== B2R7W4 (cDNA, FLJ93632, highly similar to Homo sapiens heterogeneous nuclear ribonucleoprotein R (HNRPR), mRNA) in Homo sapiens ==

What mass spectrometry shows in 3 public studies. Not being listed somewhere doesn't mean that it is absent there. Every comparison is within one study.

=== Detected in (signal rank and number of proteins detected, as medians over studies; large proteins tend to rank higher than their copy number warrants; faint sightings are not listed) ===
hTERT-BJ-5ta fibroblasts [no. 870 of 2300 (1 study)]
neutrophils [no. 1700 of 2500 (1 study)]

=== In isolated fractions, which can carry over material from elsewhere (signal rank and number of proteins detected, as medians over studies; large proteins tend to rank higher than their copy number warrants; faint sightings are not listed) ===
RPE-1 cells, cell-derived extracellular matrix [no. 150 of 1200 (1 study)]